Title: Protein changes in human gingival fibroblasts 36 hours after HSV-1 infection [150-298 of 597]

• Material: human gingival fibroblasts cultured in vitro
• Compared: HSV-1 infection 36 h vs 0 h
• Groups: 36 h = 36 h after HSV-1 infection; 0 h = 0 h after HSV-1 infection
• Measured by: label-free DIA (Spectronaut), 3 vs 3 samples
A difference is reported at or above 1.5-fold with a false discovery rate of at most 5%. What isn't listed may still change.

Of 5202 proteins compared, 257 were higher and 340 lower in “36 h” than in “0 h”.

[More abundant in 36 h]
• HK2 — 2.1-fold
• TAP2 — 2.1-fold
• ITGB3 — 2.1-fold
• VEGFC — 2.1-fold
• Cdc42 effector protein 2 (B3KUZ5) — 2.1-fold
• STAT1 — 2.1-fold
• HLA-A — 2.1-fold
• GBP2 — 2.1-fold
• SAMD9L — 2.1-fold
• Aminopeptidase N (B4DPH5) — 2.1-fold
• AGRN — 2.1-fold
• TNFAIP2 — 2-fold
• LAP3 — 2-fold
• CCL2 — 2-fold
• Protein-glutamine gamma-glutamyltransferase 2 (B4DIT7) — 2-fold
• SAMD9 — 2-fold
• ALDH2 — 2-fold
• Hexokinase (B3KT70) — 2-fold
• GEM — 2-fold
• ETNK1 — 2-fold
• RAP1A — 2-fold
• CALHM5 — 2-fold
• OGFR — 2-fold
• Peptidyl-prolyl cis-trans isomerase (B2R6X6) — 2-fold
• TREX1 — 2-fold
• CCNK — 1.9-fold
• ANO8 — 1.9-fold
• LOXL3 — 1.9-fold
• ACSL4 — 1.9-fold
• ALDH1A1 — 1.9-fold
• MARCKSL1 — 1.9-fold
• ITGA2 — 1.9-fold
• FAM40B — 1.9-fold
• PNPT1 — 1.9-fold
• RIPK2 — 1.9-fold
• CTSS — 1.9-fold
• SLC25A5 — 1.9-fold
• ACSL3 — 1.9-fold
• UBE2L6 — 1.9-fold
• YRDC — 1.8-fold
• cDNA FLJ77391, highly similar to Homo sapiens EH-domain containing 4 (EHD4), mRNA (A8K9B9) — 1.8-fold
• UNC93B1 — 1.8-fold
• Solute carrier family 2, facilitated glucose transporter member 1 (B3KVN0) — 1.8-fold
• HNRNPH2 — 1.8-fold
• BTN2A1 — 1.8-fold
• HLA-B — 1.8-fold
• TMEM85 — 1.8-fold
• SAMHD1 — 1.8-fold
• MLKL — 1.8-fold
• cDNA, FLJ92044, highly similar to Homo sapiens death-associated protein (DAP), mRNA (B2R4C9) — 1.8-fold
• Serine protease 23 (B3KQQ9) — 1.8-fold
• Interleukin-1 receptor-associated kinase-like 2 (B2R748) — 1.8-fold
• Vinculin (B4E3Q9) — 1.8-fold
• SECISBP2L — 1.8-fold
• Monoacylglycerol lipase ABHD2 (A8K2S5) — 1.8-fold
• ARPC1B — 1.8-fold
• Sialin (B2RE38) — 1.8-fold
• WDR77 — 1.8-fold
• Complement component 1 Q subcomponent-binding protein, mitochondrial (A8K651) — 1.8-fold
• APOBEC3G — 1.8-fold
• Galectin-3-binding protein (B4DVE1) — 1.8-fold
• TRIM21 — 1.7-fold
• SPCS1 — 1.7-fold
• GMPR — 1.7-fold
• GPR180 — 1.7-fold
• PSEN2 — 1.7-fold
• RELB — 1.7-fold
• PAG1 — 1.7-fold
• POGLUT2 — 1.7-fold
• NDUFB8 — 1.7-fold
• NFKBIB — 1.7-fold
• H1-0 — 1.7-fold
• GBP5 — 1.7-fold
• PLA2G4A — 1.7-fold

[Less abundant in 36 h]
• GALNT5 — 2-fold
• CPN1 — 2-fold
• RASSF2 — 2-fold
• C3 — 2-fold
• SNX21 — 2-fold
• TPM2 — 2-fold
• POP4 — 2-fold
• UTP14A — 2-fold
• STX16-NPEPL1 — 2-fold
• NIFK — 2-fold
• LOX — 2-fold
• RBM28 — 2-fold
• GNG10 — 2-fold
• AMY1A — 2-fold
• CYSTM1 — 2-fold
• LSM5 — 2-fold
• Stanniocalcin-2 (B3KNF2) — 2-fold
• StAR-related lipid transfer protein 7, mitochondrial (A8K575) — 2-fold
• IL6ST — 2-fold
• CPD — 2-fold
• OAT — 2-fold
• AHR — 2-fold
• PAM — 2-fold
• XRCC6 — 2-fold
• NUCB1 — 2-fold
• Fibulin-1 (B4DUV1) — 1.9-fold
• SLC25A32 — 1.9-fold
• CEMIP — 1.9-fold
• PPIA — 1.9-fold
• LCP1 — 1.9-fold
• AMFR — 1.9-fold
• C9orf21 — 1.9-fold
• VAMP4 — 1.9-fold
• GAS6 — 1.9-fold
• PLXNA3 — 1.9-fold
• Fibrillin-1 (A0A384MDM4) — 1.9-fold
• Polymerase delta-interacting protein 3 (B4E0L0) — 1.9-fold
• cDNA FLJ50488, highly similar to Homo sapiens angel homolog 2 (Drosophila) (ANGEL2), mRNA (B7Z297) — 1.9-fold
• BXDC2 — 1.9-fold
• BORCS7 — 1.9-fold
• BICC1 — 1.9-fold
• LRRC41 — 1.9-fold
• ARL6IP6 — 1.9-fold
• C1QTNF5 — 1.9-fold
• MEGF6 — 1.9-fold
• BTF3L4 — 1.9-fold
• VHL — 1.9-fold
• PSD3 — 1.9-fold
• RDH10 — 1.9-fold
• UBTF — 1.9-fold
• RPS4Y1 — 1.9-fold
• TGFBR3 — 1.9-fold
• IMP4 — 1.9-fold
• NLRP10 — 1.9-fold
• SYT-SSX1 — 1.8-fold
• POLR2I — 1.8-fold
• ZMYM3 — 1.8-fold
• MAN1A1 — 1.8-fold
• COLEC12 — 1.8-fold
• FERM domain-containing protein 6 (B2RE19) — 1.8-fold
• MTR — 1.8-fold
• ATP8B1 — 1.8-fold
• RRP1B — 1.8-fold
• SDAD1 — 1.8-fold
• LSM14A — 1.8-fold
• WD repeat-containing protein 46 (A0A1U9X8U3) — 1.8-fold
• FBLN5 — 1.8-fold
• LTBP2 — 1.8-fold
• TPM1 — 1.8-fold
• Interleukin-1 receptor accessory protein (A8K6K4) — 1.8-fold
• RNA polymerase II subunit A C-terminal domain phosphatase SSU72 (B4DMK6) — 1.8-fold
• Kinetochore protein Spc24 (B4E086) — 1.8-fold
• LRP1 — 1.8-fold
• ZBTB7A — 1.8-fold
• Inactive carboxypeptidase-like protein X2 (B4DK28) — 1.8-fold